Rattus norvegicus Slc31a1, High affinity copper uptake protein 1

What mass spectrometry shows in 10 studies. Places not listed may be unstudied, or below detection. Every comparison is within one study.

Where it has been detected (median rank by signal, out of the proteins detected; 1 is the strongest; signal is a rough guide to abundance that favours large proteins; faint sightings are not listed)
  cultured neuronal cells: #260 of 6300 (1 study)
  liver: #1900 of 5900 (2 studies, 1100 to 2700)
  bone marrow mesenchymal stromal cells: #2400 of 7300 (1 study)
  NR8383 cells: #2700 of 6000 (1 study)
  INS-1E cells: #3800 of 10000 (1 study)
  prostate: #2600 of 3900 (1 study)
  heart primordium: #3800 of 7200 (1 study)
  primitive heart tube: #4400 of 7100 (1 study)

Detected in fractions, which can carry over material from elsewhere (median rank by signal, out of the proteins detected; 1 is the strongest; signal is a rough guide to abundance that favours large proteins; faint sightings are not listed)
  cultured neuronal cells, culture medium: #150 of 2900 (1 study)
  INS-1E cells, membranes: #2500 of 9300 (1 study)

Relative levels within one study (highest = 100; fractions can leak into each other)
  fractions of INS-1E cells: membranes 100, whole 52, nucleus 38

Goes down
  membrane-enriched fraction of rat L6 myoblast cell line differentiated into myotubes; 3 days of differentiation vs undifferentiated myoblasts: 1.5-fold (n=3)
  membrane-enriched fraction of rat L6 myoblast cell line differentiated into myotubes; 7-day myotubes vs undifferentiated myoblasts: 1.9-fold (n=3)
  primary cells from DMBA-induced mammary tumours of female Wistar rats, expanded in culture; 3D spheroid culture vs 2D monolayer culture: 1.8-fold (n=5)